Title: C8g Complement component C8 gamma chain, Mus musculus

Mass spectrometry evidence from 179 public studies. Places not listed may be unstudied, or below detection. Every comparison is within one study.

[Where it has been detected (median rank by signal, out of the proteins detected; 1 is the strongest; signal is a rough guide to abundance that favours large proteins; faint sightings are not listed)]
• ascites  no. 120 of 1500 (2 studies, 110 to 130)
• blood serum  no. 82 of 350 (7 studies, 68 to 110)
• efferent mesenteric lymph  no. 94 of 350 (1 study)
• synovial fluid  no. 230 of 2000 (1 study)
• blood plasma  no. 110 of 440 (19 studies, middle half 91 to 170)
• afferent mesenteric lymph  no. 99 of 330 (1 study)
• urine  no. 210 of 1300 (2 studies, 54 to 370)
• blood plasma (Mus musculus with Candida albicans)  no. 230 of 450 (1 study)
• cerebrospinal fluid  no. 360 of 1100 (7 studies, 150 to 580)
• bronchoalveolar lavage fluid  no. 570 of 1900 (2 studies, 230 to 900)
• adipose tissue  no. 1300 of 6500 (1 study)
• glomerulus  no. 1300 of 6300 (3 studies, 1000 to 1800)
• left atrium  no. 1300 of 5500 (1 study)
• right atrium  no. 1400 of 5500 (1 study)
• subcutaneous white adipose tissue  no. 1500 of 6100 (3 studies, 870 to 2000)
• saliva  no. 940 of 2200 (1 study)
• subcutaneous adipose tissue  no. 1700 of 6200 (2 studies, 720 to 2600)
• cecal submucosal edema  no. 1000 of 2100 (1 study)
• visceral adipose tissue  no. 1800 of 6300 (2 studies, 1100 to 2500)
• neuroblastoma tumor  no. 2100 of 8200 (2 studies, 1800 to 2500)
• epididymal white adipose tissue  no. 1800 of 5300 (4 studies, 1200 to 3000)
• liver  no. 1900 of 5200 (70 studies, middle half 1600 to 2400)
• gonadal adipose tissue  no. 2200 of 6400 (1 study)
• thoracic aorta  no. 2500 of 7900 (1 study)
• bloodstream-form parasites (Trypanosoma brucei brucei with Mus musculus)  no. 2100 of 5300 (1 study)
• kidney glomerulus  no. 2800 of 8800 (1 study)
• cecal contents (microbial community with Mus musculus)  no. 1300 of 1800 (1 study)
• lung  no. 2500 of 6300 (10 studies, middle half 2200 to 3200)
• sciatic nerve  no. 2700 of 6700 (4 studies, 2100 to 3000)
• heart  no. 2200 of 4600 (13 studies, middle half 1700 to 2800)
• heart infarct border zone  no. 1800 of 2900 (1 study)
• paw skin  no. 2900 of 6900 (2 studies, 2500 to 3300)
• skin  no. 1800 of 2600 (1 study)
• brown adipose tissue  no. 2800 of 6000 (3 studies, 2800 to 3200)
• heart left ventricle  no. 2600 of 5000 (3 studies, 2500 to 3200)
• diaphragm  no. 2900 of 6100 (1 study)
• hepatocytes  no. 3200 of 7100 (2 studies, 2800 to 3500)
• right ventricle  no. 2700 of 5000 (2 studies, 2100 to 3300)
• pancreas  no. 3500 of 7900 (1 study)
• testis  no. 3600 of 8400 (3 studies, 2700 to 6500)
• soleus muscle  no. 3000 of 5000 (3 studies, 2100 to 3400)
• gastrocnemius muscle  no. 2800 of 4300 (2 studies, 2300 to 3200)
• left ventricle  no. 3100 of 4900 (3 studies, 2400 to 3100)
• bone marrow  no. 3900 of 7600 (2 studies, 3800 to 4000)
• dorsal root ganglion  no. 4300 of 8800 (2 studies, 4200 to 4500)
• kidney  no. 3500 of 5900 (9 studies, middle half 3000 to 4100)
• spleen  no. 4500 of 8200 (4 studies, 4300 to 5000)
• cerebral cortex  no. 4200 of 6800 (1 study)
• small intestine  no. 4400 of 6900 (1 study)
• glomeruli  no. 5200 of 9700 (1 study)
• colon  no. 5200 of 8200 (2 studies, 5000 to 5300)
• brain  no. 7100 of 11000 (1 study)

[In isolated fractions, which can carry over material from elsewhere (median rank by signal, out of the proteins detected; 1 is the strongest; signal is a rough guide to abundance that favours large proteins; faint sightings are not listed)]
• blood serum, glycoprotein enrichment  no. 59 of 600 (1 study)
• blood serum, depleted of abundant proteins  no. 170 of 740 (5 studies, 29 to 490)
• blood serum, VLDL  no. 240 of 960 (1 study)
• liver, mitochondria  no. 740 of 2700 (1 study)

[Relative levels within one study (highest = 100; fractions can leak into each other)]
• right atrium 100, left atrium 100, right ventricle 40, left ventricle 31
• liver 100, kidney 48, brain 34
• liver 100, kidney 59, brain 24
• subcutaneous white adipose tissue 100, gonadal adipose tissue 96, liver 82, heart 68, down to large intestine 18
• paw skin 100, sciatic nerve 78, dorsal root ganglion 38, dorsal spinal cord 12

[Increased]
• blood plasma of male C57BL/6J mice | endurance exercise vs no exercise, both on a high-fat diet | 1.7-fold (n=11)
• blood plasma of male C57BL/6J mice | high-intensity interval training vs no exercise, both on a high-fat diet | 1.6-fold (n=8)
• blood plasma of aged female C57BL/6J mice | HFpEF model (high-fat diet plus angiotensin II, vehicle) vs sham control on chow | 4.8-fold (n=6)
• small-protein-enriched blood plasma of male C57BL/6J mice | cold (5 °C) vs thermoneutral (30 °C), 3 weeks | 1.9-fold (n=8)
• kidney of adult mice | unilateral ureteral obstruction vs sham operation | 3.3-fold (n=5)
• kidney of C57BL/6J mice | 4 weeks vs 1 week of age | 2-fold (n=10)
• kidney of male mice | ischemia-reperfusion injury vs sham, both on control diet | 2-fold (n=3)
• kidney of male mice | ischemia-reperfusion injury vs sham, both on methionine-deprived diet | 1.7-fold (n=3)
• mitochondria isolated from liver of adult C3H/HeJ mice | DEN-induced tumor vs saline-treated liver | 1.7-fold (n=8)
• mitochondria isolated from liver of adult C3H/HeJ mice | DEN-induced tumor vs nontumor tissue of DEN-treated mice | 1.6-fold (n=9)
• cytoplasmic fraction of livers from 3-month-old C57BL/6 mice | p62 S351A knock-in vs p62 wild type, both with hepatocyte Atg7 knockout | 3.5-fold
• cytoplasmic fraction of livers from 3-month-old C57BL/6 mice | p62 T352A knock-in vs p62 wild type, both with hepatocyte Atg7 knockout | 4-fold
• pancreas of mice | cerulein-induced acute pancreatitis vs sham | 3-fold (n=6)
• tears of adult female mice | corneal abrasion (18 h) vs basal, in Pax6+/- mutant mice | quantified only in Female mutant abraded (n=5)
• 24 h urine collections from adult LRP2(fl/fl);apoE-Cre mice | proximal tubule megalin deletion vs Cre-negative control, before cardiac arrest and CPR | 12-fold (n=2)

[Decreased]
• blood plasma of male C57BL/6J mice | high-fat diet vs chow diet, both without exercise | 1.7-fold (n=11)
• blood plasma of haptoglobin-knockout mice | 12 days after Trypanosoma brucei brucei infection vs before infection, in haptoglobin-knockout mice | 2-fold (n=3)
• serum of adult male DBA/2 mice | malaria-associated ARDS at 7 days post-infection vs uninfected control | 2.5-fold (n=4)
• serum of adult male DBA/2 mice | malaria-associated ARDS at 9 days post-infection vs uninfected control | 2.9-fold (n=4)
• DTT/ACN-treated serum of adult male DBA/2 mice | malaria-associated ARDS at 7 days post-infection vs uninfected control | 6.5-fold (n=4)
• TCA/acetone-precipitated serum of adult male DBA/2 mice | malaria-associated ARDS at 7 days post-infection vs uninfected control | 3-fold (n=4)
• TCA/acetone-precipitated serum of adult male DBA/2 mice | malaria-associated ARDS at 9 days post-infection vs uninfected control | 3.2-fold (n=4)
• blood serum of adult male C57BL/6JCrl mice | adenine-induced chronic kidney disease vs control diet, both vehicle-treated | 2.1-fold (n=5)
• heart of young mice | cardiac-specific Cox10 knockout vs wild type | 2.1-fold (n=5)
• inguinal white adipose tissue of adult male C57BL/6J mice | high-fat diet-induced obesity vs chow-fed control | 3.3-fold (n=5)
• intestinal epithelial cells isolated from the colon of mice | wild-type Citrobacter rodentium infection vs uninfected | 1.4-fold (n=2)
• kidney of male mice | methionine-deprived diet vs control diet, both after ischemia-reperfusion injury | 1.7-fold (n=3)
• liver of mice | liver-specific Lonp1 knockout vs wild type | 9-fold (n=3)
• cytoplasmic fraction of livers from 3-month-old C57BL/6 mice | hepatocyte-specific Atg7 knockout vs control | 2.7-fold
• liver of mice | long-acting glucagon analogue vs vehicle, chow diet | 2.3-fold (n=4)
• subcutaneous white adipose tissue of adult male C57BL/6 mice | high-fat diet vs control diet | 2.3-fold (n=6)

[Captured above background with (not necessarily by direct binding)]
• streptavidin pull-downs of blood plasma from mice with hepatocyte-targeted AAV-TBG TurboID | ER-targeted TurboID vs control AAV | 12-fold (n=3)
• streptavidin pull-downs of blood plasma from mice with hepatocyte-targeted AAV-TBG TurboID | membrane-tethered TurboID vs control AAV | 20-fold (n=3)

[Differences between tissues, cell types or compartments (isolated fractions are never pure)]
• Mus musculus | dorsal spinal cord vs dorsal root ganglia | 3.1-fold lower (n=6)
• Mus musculus | kidney vs brain | 2.4-fold higher (n=2)
• Mus musculus nuclear extract | kidney vs liver, ZT4 | 2.2-fold lower (n=3)
• Mus musculus nuclear extract | kidney vs liver, ZT7 | 2.8-fold lower (n=3)
• heart tissue of mice | left atrium vs left ventricle | 3.3-fold higher (n=3)
• hepatocytes sorted by CD73 and E-cadherin from mouse liver | lobule layer 8 vs lobule layer 1 | 2-fold higher (n=5)
• Mus musculus | liver vs brain | 2.9-fold higher (n=2)
• Mus musculus | liver vs brain | 4.2-fold higher (n=2)
• heart tissue of mice | right atrium vs right ventricle | 2.5-fold higher (n=3)